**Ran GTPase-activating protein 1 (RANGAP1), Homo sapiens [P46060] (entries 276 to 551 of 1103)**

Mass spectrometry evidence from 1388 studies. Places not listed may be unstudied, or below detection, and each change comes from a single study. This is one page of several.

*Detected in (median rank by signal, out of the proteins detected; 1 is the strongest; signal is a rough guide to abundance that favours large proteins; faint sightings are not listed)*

• urothelial tumoroids  #620 of 3800 (1 study)
• CD4+ T cells  #720 of 5200 (4 studies, 530 to 920)
• HEL92.1.7 cells  #760 of 5800 (1 study)
• coronary artery endothelial cells  #620 of 3900 (4 studies, 410 to 970)
• pluripotent stem cells  #750 of 5600 (1 study)
• HPB-ALL cells  #570 of 3200 (1 study)
• foreskin fibroblasts  #550 of 3000 (3 studies, 160 to 1000)
• SUP-T1 cells  #520 of 2700 (2 studies, 460 to 580)
• pancreatic duct-like organoids  #720 of 5200 (2 studies, 570 to 880)
• KM12SM cells  #820 of 6700 (1 study)
• colon cancer cells  #790 of 6100 (1 study)
• blood  #450 of 2000 (2 studies, 340 to 560)
• ACHN cells  #590 of 3400 (1 study)
• 1411H cells  #460 of 2100 (1 study)
• CCRF-CEM cells  #610 of 3600 (1 study)
• GSC456 glioblastoma stem cells  #850 of 7000 (1 study)
• LN-229 cells  #450 of 2000 (2 studies, 440 to 460)
• SK-N-BE(2) cells  #820 of 6600 (2 studies, 500 to 1100)
• lentoid bodies  #950 of 8700 (1 study)
• liver sinusoidal endothelial cells  #840 of 6800 (1 study)
• ES-2 cells  #710 of 4800 (1 study)
• ME-1 cells  #780 of 5800 (1 study)
• cervical squamous cell carcinoma cells  #820 of 6300 (1 study)
• MV4-11 cells  #820 of 6300 (6 studies, 630 to 1100)
• RPTEC/TERT1 cells  #600 of 3300 (2 studies, 440 to 750)
• THP-1 cells  #690 of 4400 (20 studies, middle half 560 to 940)
• SK-BR-3 cells  #770 of 5600 (3 studies, 460 to 1100)
• HFF-1 cells (Homo sapiens with Monkeypox virus)  #570 of 3000 (1 study)
• gingival fibroblasts (Homo sapiens with Human alphaherpesvirus 1)  #750 of 5200 (1 study)
• double-positive cells  #790 of 5800 (1 study)
• stem cell-derived cerebral organoids  #780 of 5600 (1 study)
• NCI-H1650 cells  #600 of 3300 (1 study)
• brainstem organoids  #570 of 3000 (1 study)
• iPSC-derived dopaminergic neurons  #980 of 8800 (1 study)
• BT-474 cells  #800 of 5800 (4 studies, 460 to 1000)
• astrocytes (Homo sapiens with Human immunodeficiency virus 1 with Severe acute respiratory syndrome coronavirus 2)  #780 of 5600 (1 study)
• hTERT-BJ-5ta fibroblasts  #500 of 2300 (1 study)
• memory T cells  #780 of 5500 (1 study)
• CuFi-5 cells  #640 of 3700 (1 study)
• induced neurons  #810 of 5900 (5 studies, 230 to 1300)
• CHME3 cells  #650 of 3800 (1 study)
• bone marrow mesenchymal stem cells  #780 of 5500 (2 studies, 720 to 850)
• KMS-34 cells  #720 of 4700 (1 study)
• ACH-3P cells  #540 of 2600 (1 study)
• H1299 cells  #900 of 7300 (3 studies, 530 to 1000)
• TIG-3 cells  #870 of 6700 (1 study)
• low-density neutrophils  #610 of 3200 (1 study)
• 786-O cells  #460 of 1900 (2 studies, 400 to 530)
• glioma stem cells  #900 of 7000 (3 studies, 520 to 1200)
• thymus  #590 of 3100 (1 study)
• B-ALL cells  #460 of 1800 (1 study)
• HCT-15 cells  #820 of 5900 (2 studies, 680 to 960)
• neurons  #820 of 5800 (1 study)
• BT-20 cells  #840 of 6000 (2 studies, 700 to 980)
• iPSC-derived retinal pigment epithelium  #940 of 7600 (1 study)
• NB1 cells  #990 of 8300 (2 studies, 600 to 1400)
• QH cells  #640 of 3500 (1 study)
• LPS141 cells  #880 of 6600 (1 study)
• Hs 766T cells  #530 of 2400 (2 studies, 460 to 600)
• iPSC-derived podocytes  #630 of 3400 (1 study)
• meibomian gland carcinoma cells  #670 of 3800 (1 study)
• pericytes  #880 of 6500 (1 study)
• HepG2 cells  #840 of 5800 (21 studies, middle half 670 to 1100)
• HMEC-1 cells  #630 of 3300 (1 study)
• HaCaT cells  #550 of 2500 (9 studies, middle half 460 to 650)
• bone marrow leukemic blasts  #510 of 2200 (1 study)
• MOLM-13 cells  #760 of 4800 (4 studies, 350 to 950)
• NT2-D1 cells  #760 of 4800 (1 study)
• GAMG cells  #920 of 7000 (2 studies, 570 to 1300)
• MNT-1 cells  #840 of 5800 (2 studies, 600 to 1100)
• MM.1S cells  #830 of 5600 (8 studies, middle half 690 to 1100)
• SK-N-SH cells  #640 of 3300 (1 study)
• limbal epithelial stem cells  #710 of 4100 (1 study)
• KM12 cells  #820 of 5500 (2 studies, 480 to 1200)
• ChiPS4 cells  #690 of 3900 (1 study)
• ARPE-19 cells  #910 of 6600 (2 studies, 800 to 1000)
• BxPC-3 cells  #650 of 3300 (3 studies, 600 to 650)
• neuroepithelial stem cells  #640 of 3200 (1 study)
• H4 cells  #810 of 5100 (1 study)
• BE(2)-C cells  #840 of 5400 (2 studies, 720 to 960)
• SW480 and SW620 cells  #690 of 3700 (1 study)
• WI-38 cells  #570 of 2500 (1 study)
• SW48 cells  #660 of 3400 (1 study)
• A549 cells  #900 of 6200 (29 studies, middle half 680 to 1000)
• A549 cells (Homo sapiens with Severe acute respiratory syndrome coronavirus 2)  #730 of 4100 (4 studies, 290 to 860)
• NCI-H292 cells  #510 of 2000 (1 study)
• A-498 cells  #830 of 5300 (2 studies, 700 to 960)
• astrocytes (Homo sapiens with Severe acute respiratory syndrome coronavirus 2)  #850 of 5600 (1 study)
• pancreatic cancer cells  #900 of 6300 (3 studies, 800 to 1400)
• PSN1 cells  #1100 of 8900 (1 study)
• HFFF2 cells (Homo sapiens with Human betaherpesvirus 5)  #940 of 6800 (1 study)
• imBMEP-A cells  #680 of 3500 (1 study)
• NCM460 cells  #420 of 1300 (1 study)
• LX-2 cells  #980 of 7300 (2 studies, 800 to 1200)
• SH-SY5Y cells  #960 of 7100 (16 studies, middle half 830 to 1300)
• ALL-SIL cells  #660 of 3300 (1 study)
• THP-1 macrophages  #790 of 4800 (9 studies, middle half 710 to 1200)
• K562 cells  #890 of 5900 (23 studies, middle half 600 to 1000)
• AsPC-1 cells  #730 of 4000 (3 studies, 720 to 880)
• organotypic epidermis  #940 of 6700 (1 study)
• MDA-MB-435 cells  #520 of 2000 (1 study)
• iPSC-derived neurons  #950 of 6800 (6 studies, 370 to 2000)
• head and neck squamous cell carcinoma tumor  #1100 of 9200 (1 study)
• HUVEC  #900 of 6000 (7 studies, 310 to 1800)
• MCF10A cells  #780 of 4500 (10 studies, middle half 520 to 1200)
• HT-29 cells  #990 of 7100 (6 studies, 480 to 2000)
• bronchial epithelial cells (Homo sapiens with Severe acute respiratory syndrome coronavirus 2)  #860 of 5400 (1 study)
• iPSC-derived astrocytes  #970 of 6800 (4 studies, 550 to 1900)
• PEER cells  #680 of 3400 (1 study)
• OE19 cells  #670 of 3200 (1 study)
• CD4+ CAR-T cells  #840 of 5100 (1 study)
• differentiated neural progenitor cells  #910 of 5900 (1 study)
• olfactory neuroepithelial cells  #640 of 2900 (1 study)
• UPMD2 cells  #670 of 3200 (1 study)
• Ishikawa cells  #880 of 5400 (2 studies, 540 to 1200)
• Ramos cells  #800 of 4500 (5 studies, 460 to 1400)
• osteoblasts  #1000 of 7100 (1 study)
• KCNR cells  #1100 of 8700 (1 study)
• LNCaP-abl cells  #520 of 1900 (1 study)
• A375R cells  #910 of 5600 (1 study)
• medulloblastoma  #1100 of 7700 (2 studies, 990 to 1100)
• CHLA-266 cells  #630 of 2700 (1 study)
• SK-N-SH cells (Homo sapiens with West Nile virus)  #690 of 3200 (1 study)
• MDA-MB-415 cells  #770 of 4000 (1 study)
• H460 cells  #850 of 4800 (2 studies, 740 to 950)
• P12-ICHIKAWA cells  #710 of 3300 (1 study)
• CD4+CCR6+ T cells  #870 of 5000 (1 study)
• LUHMES cells  #850 of 4700 (2 studies, 720 to 980)
• brain endothelial cells  #1100 of 8500 (1 study)
• acute myeloid leukemia cells  #810 of 4300 (1 study)
• OKF6/TERT1 cells  #800 of 4100 (1 study)
• SW1710 cells  #630 of 2500 (1 study)
• LN-18 cells  #590 of 2300 (1 study)
• HLE-B3 cells  #850 of 4600 (1 study)
• PC-3 and PC-3M cells  #640 of 2600 (1 study)
• bronchial epithelial cells (Homo sapiens with Severe acute respiratory syndrome-related coronavirus)  #930 of 5400 (1 study)
• ECRF24 cells  #730 of 3300 (1 study)
• H4 neuroglioma cells  #740 of 3500 (1 study)
• peripheral blood mononuclear cells  #970 of 5900 (5 studies, 630 to 1600)
• SNU-387 cells  #1000 of 6300 (2 studies, 960 to 1000)
• red blood cells  #360 of 800 (4 studies, 310 to 470)
• 2102Ep cells  #720 of 3200 (1 study)
• SU-DIPGXIII cells  #650 of 2600 (1 study)
• JHOC-5 cells  #1000 of 6900 (2 studies, 970 to 1100)
• SK-N-SH cells (Homo sapiens with Japanese encephalitis virus)  #720 of 3200 (1 study)
• cerebral organoids  #930 of 5400 (9 studies, middle half 630 to 1400)
• naive T cells  #930 of 5400 (1 study)
• HSB-2 cells  #730 of 3300 (1 study)
• Caki-1 cells  #600 of 2200 (3 studies, 440 to 700)
• umbilical vein endothelial cells  #820 of 4100 (6 studies, 700 to 1300)
• valve interstitial cells  #1100 of 7600 (1 study)
• BeWo b30 cells  #810 of 4000 (1 study)
• trophectoderm stem cells  #700 of 3000 (1 study)
• medulloblastoma tumor  #1200 of 8300 (1 study)
• synovial membrane  #1100 of 7000 (1 study)
• podocytes  #660 of 2700 (2 studies, 590 to 740)
• KM12L4a cells  #960 of 5600 (1 study)
• 22Rv1 cells  #920 of 5100 (9 studies, middle half 540 to 970)
• CD8+ CAR-T cells  #1000 of 6400 (1 study)
• SK-OV-3 cells  #810 of 3900 (5 studies, 670 to 1000)
• BEAS-2B cells  #650 of 2500 (3 studies, 520 to 880)
• H1792 cells  #700 of 2900 (1 study)
• Huh7 xenograft tumor (Homo sapiens with Mus musculus)  #870 of 4400 (1 study)
• HepAD38 cells  #870 of 4400 (1 study)
• DAOY cells  #1000 of 5900 (2 studies, 750 to 1300)
• colorectal cancer organoids  #1000 of 6200 (3 studies, 610 to 2100)
• brain organoids (Homo sapiens with Oropouche virus)  #960 of 5200 (1 study)
• iPSC-derived cardiomyocyte differentiation culture  #870 of 4400 (1 study)
• T cells  #810 of 3700 (7 studies, 350 to 1200)
• NCI-H838 cells  #740 of 3100 (1 study)
• Tig120 fibroblasts  #780 of 3500 (1 study)
• pleura  #990 of 5500 (1 study)
• T47D cells  #870 of 4300 (8 studies, middle half 620 to 1100)
• skin organoid epidermis  #1100 of 7100 (1 study)
• THP-1 cells (Homo sapiens with Mycobacterium marinum)  #740 of 3100 (1 study)
• LOUCY cells  #810 of 3600 (1 study)
• C-33 A cells  #490 of 1400 (1 study)
• T-ALL cells  #930 of 4800 (2 studies, 710 to 1100)
• keratinocytes  #860 of 4100 (6 studies, 510 to 1400)
• MCF-7 cells  #870 of 4200 (35 studies, middle half 730 to 1200)
• H1975 cells  #740 of 3000 (1 study)
• IGROV1 cells  #970 of 5200 (1 study)
• NCI-H2030 cells  #1000 of 5600 (2 studies, 690 to 1300)
• SUIT-2 cells  #650 of 2300 (2 studies, 590 to 700)
• KARPAS-45 cells  #780 of 3400 (1 study)
• BPH1 cells  #540 of 1600 (1 study)
• pancreatic cancer cell lines  #800 of 3500 (1 study)
• H441 cells  #1200 of 7600 (3 studies, 490 to 1300)
• HSMM-C3 cells  #870 of 4100 (1 study)
• aortic endothelial cells  #1100 of 6100 (2 studies, 930 to 1200)
• HPAC cells  #670 of 2400 (3 studies, 520 to 930)
• blood outgrowth endothelial cells  #1200 of 8300 (1 study)
• MOLT-16 cells  #790 of 3400 (1 study)
• patient-derived tumoroids  #1100 of 6600 (1 study)
• kidney endothelial cells  #1300 of 8500 (1 study)
• NLF cells  #830 of 3600 (1 study)
• HSC-6 cells  #800 of 3200 (1 study)
• HFFF2 cells  #1100 of 6700 (1 study)
• AML blasts  #1100 of 5800 (2 studies)
• Caco-2 cells  #980 of 4900 (6 studies, 260 to 1300)
• cytotrophoblast progenitor cells  #760 of 2900 (1 study)
• intrahepatic cholangiocarcinoma cell lines  #730 of 2700 (1 study)
• PANC-1 and stellate cell co-culture  #660 of 2200 (1 study)
• Huh7 cells (Homo sapiens with Zika virus)  #600 of 1800 (1 study)
• peripheral blood leukemia cells  #1100 of 5600 (3 studies, 1000 to 1200)
• enteroids  #1100 of 6300 (1 study)
• NBL-S cells  #880 of 3900 (1 study)
• H226 cells  #800 of 3100 (1 study)
• OMM2.5 cells  #830 of 3400 (1 study)
• LM3 cells  #1000 of 5300 (1 study)
• 143B cells  #960 of 4500 (1 study)
• pancreatic ductal adenocarcinoma cells  #540 of 1400 (1 study)
• lung endothelial cells  #1300 of 8500 (1 study)
• cardiac endothelial cells  #1300 of 8400 (1 study)
• testis  #900 of 3900 (2 studies, 860 to 930)
• HCC827 cells  #980 of 4500 (2 studies, 440 to 1500)
• retinal pigment epithelium  #1200 of 7100 (1 study)
• regulatory T cells  #820 of 3100 (1 study)
• PL45 cells  #740 of 2500 (1 study)
• OPM-2 cells  #1300 of 8100 (1 study)
• cortical organoids  #1000 of 4900 (4 studies, 880 to 1300)
• conventional CD4+ T cells  #820 of 3000 (1 study)
• skin fibroblasts  #960 of 4100 (9 studies, middle half 600 to 1100)
• intestinal epithelial cell monolayers  #1100 of 5500 (1 study)
• tumor  #1200 of 6200 (1 study)
• HBLAK cells  #740 of 2400 (1 study)
• skeletal muscle myotubes  #890 of 3400 (2 studies, 610 to 1200)
• iPSC-derived astrocytes (Homo sapiens with JC polyomavirus)  #1300 of 7600 (1 study)
• placental villi (Homo sapiens with Zika virus)  #860 of 3200 (1 study)
• NCI-H660 cells  #1500 of 9500 (1 study)
• Huh7 cells (Homo sapiens with Dengue virus)  #650 of 1800 (1 study)
• KGN cells  #980 of 4100 (3 studies, 460 to 1200)
• HFE cells  #620 of 1700 (1 study)
• sensorimotor cortex  #870 of 3200 (1 study)
• peripheral blood leukocytes  #980 of 4100 (1 study)
• CaOV3 cells  #1100 of 5000 (1 study)
• leukemic stem/progenitor cells  #1400 of 7800 (1 study)
• middle temporal gyrus  #880 of 3200 (1 study)
• mature monocyte-derived dendritic cells (Homo sapiens with human herpesvirus 2)  #960 of 3800 (1 study)
• microglia  #1300 of 7200 (1 study)
• breast cell lines  #750 of 2300 (1 study)
• induced hepatocytes  #1200 of 5900 (1 study)
• 2-cell embryo  #1200 of 6100 (1 study)
• peripheral blood AML blasts  #1200 of 5500 (1 study)
• LP-1 cells  #1400 of 8100 (1 study)
• H1688 cells  #730 of 2200 (1 study)
• HEL cells  #1200 of 5500 (1 study)
• mammary xenograft tumor (Homo sapiens with Mus musculus)  #1400 of 8100 (1 study)
• myoblasts (Homo sapiens with Zika virus)  #900 of 3300 (1 study)
• left ventricle myocardium  #810 of 2700 (1 study)
• lung tumor  #1100 of 4700 (5 studies, 650 to 2400)
• hippocampal graft (Homo sapiens with Mus musculus)  #1400 of 7600 (1 study)
• CD34+ bone marrow cells  #1000 of 4100 (1 study)
• liver endothelial cells  #1500 of 8400 (1 study)
• astrocytes  #1000 of 4000 (3 studies, 630 to 1100)
• lung microvascular endothelial cells  #1100 of 4600 (1 study)
• skin tumor  #1300 of 6500 (1 study)
• endothelial colony forming cells  #1400 of 8300 (1 study)
• UPMM3 cells  #900 of 3200 (1 study)
• Capan-2 cells  #780 of 2400 (3 studies, 690 to 980)
• bronchial epithelial cells  #970 of 3700 (3 studies, 540 to 1600)
• gingival epithelial cells  #540 of 1100 (1 study)
• SEM cells  #1500 of 8100 (1 study)
• mesenchymal stem cells  #1100 of 4800 (4 studies, 680 to 1800)
• mobilized peripheral blood CD34+ cells  #1500 of 8300 (1 study)
• A2780 cells  #1300 of 6100 (4 studies, 890 to 1400)
• iPSC-derived cardioids  #1100 of 4600 (1 study)
• MEG-01 cells  #1400 of 7300 (2 studies, 1300 to 1500)
• MKN cells  #770 of 2200 (1 study)
• synovial fibroblasts  #1000 of 4100 (2 studies, 770 to 1300)
• dentate gyrus  #1100 of 4900 (1 study)
• myoblasts  #850 of 2700 (2 studies, 850 to 860)
• MUTZ-3 cells  #1100 of 4200 (1 study)
• placental villi  #940 of 3200 (1 study)
• OVCAR-3 cells  #1400 of 7300 (3 studies, 1000 to 2200)
• Merkel cell carcinoma xenograft tumor (Homo sapiens with Mus musculus)  #1700 of 11000 (1 study)